Title: PE 33:1

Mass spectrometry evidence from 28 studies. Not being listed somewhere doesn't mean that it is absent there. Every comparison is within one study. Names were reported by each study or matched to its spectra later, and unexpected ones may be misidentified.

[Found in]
  blood plasma (Homo sapiens) [5 studies]
  sciatic nerve (Mus musculus) [3 studies]
  liver (Mus musculus) [3 studies]
  Huh-7 Lok cells (Homo sapiens) [2 studies]
  blood plasma (Mus musculus) [2 studies]
  kidney (Mus musculus) [2 studies]
  skeletal muscle (Mus musculus) [2 studies]
  eggs (Aedes albopictus) [1 study]
  head (Drosophila melanogaster) [1 study]
  Huh7 cells (Homo sapiens) [1 study]
  GSC 8-11 cells (Homo sapiens) [1 study]
  pancreatic cyst fluid (Homo sapiens) [1 study]
  prostate (Homo sapiens) [1 study]
  22Rv1 cells (Homo sapiens) [1 study]
  umbilical cord blood plasma (Homo sapiens) [1 study]
  cord blood plasma (Homo sapiens) [1 study]
  ear skin (Mus musculus) [1 study]
  feces (Mus musculus) [1 study]
  retina (Mus musculus) [1 study]
  dorsal root ganglion (Mus musculus) [1 study]
  macrophages (Mus musculus) [1 study]
  epididymal adipose tissue (Mus musculus) [1 study]
  cerebral cortex (Mus musculus) [1 study]
  cecum (Mus musculus) [1 study]
  cecum (Mus musculus with Bacteroides thetaiotaomicron) [1 study]
  mPDAC1 cells (Mus musculus) [1 study]
  pancreatic cancer cells (Mus musculus) [1 study]
  blood plasma (Rattus norvegicus) [1 study]
  supraspinatus muscle (Rattus norvegicus) [1 study]
  distal colon (Rattus norvegicus) [1 study]

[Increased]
  high-fat diet vs control diet, at 16 weeks — blood plasma of male C57BL/6 mice — 1.7-fold (n=10)
  delivery vs first trimester — maternal blood plasma from pregnant women — 1.9-fold (n=56)
  fish oil vs no fish oil, without tumor — distal colon of rats — 1.9-fold (n=3)
  lipid-depleted vs lipid-replete serum, in RPMI — KrasG12D; Trp53-null mouse pancreatic ductal adenocarcinoma cells (mPDAC1) cultured in RPMI-1640 — 2.1-fold (n=3)
  lipid-depleted vs lipid-replete serum, in TIFM — KrasG12D; Trp53-null mouse pancreatic ductal adenocarcinoma cells (mPDAC1) cultured in TIFM — 2.6-fold (n=3)

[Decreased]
  SPT knockout B. thetaiotaomicron vs wild-type B. thetaiotaomicron colonization — caecal samples of germ-free C57BL/6 mice colonized with Bacteroides thetaiotaomicron — 1.9-fold (n=6)
  high-fat diet vs control diet, at 16 weeks — dorsal root ganglia of male C57BL/6 mice — 1.9-fold (n=10)